2-iminobutanoate/2-iminopropanoate deaminase (ridA), Bacillus subtilis

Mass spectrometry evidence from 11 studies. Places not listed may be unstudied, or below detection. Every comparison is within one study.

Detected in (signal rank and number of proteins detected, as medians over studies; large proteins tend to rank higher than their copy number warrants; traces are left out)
• spores and germinating cells | #320 of 1500 (1 study)
• cultured cells | #480 of 1600 (7 studies, 21 to 850)
• spores | #600 of 1500 (2 studies, 450 to 750)
• pellicle biofilm | #770 of 2500 (1 study)

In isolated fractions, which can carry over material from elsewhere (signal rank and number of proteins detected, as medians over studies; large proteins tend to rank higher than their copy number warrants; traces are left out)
• cultured cells, soluble fraction | #410 of 1700 (1 study)

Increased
• 75 g/L surfactin (10 min) vs untreated — Bacillus subtilis strain 168 (KM0) cells grown in mineral salt medium — 1.6× (n=3)
• transition phase vs late exponential phase, ymcA deletion — Bacillus subtilis 168 cells grown in LB — 1.6× (n=4)

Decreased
• 3% ethanol (60 min) vs untreated, in stressosome deletion strain — Bacillus subtilis PY79 cells with clean deletion of rsbRA-rsbS and all other stressosome components — 1.6× (n=3)
• ymcA deletion vs wild type, late exponential phase — Bacillus subtilis 168 cells grown in LB — 2.7× (n=4)
• ymcA deletion vs (p)ppGpp0 parent, late exponential phase — Bacillus subtilis 168 cells grown in LB — 2.3× (n=4)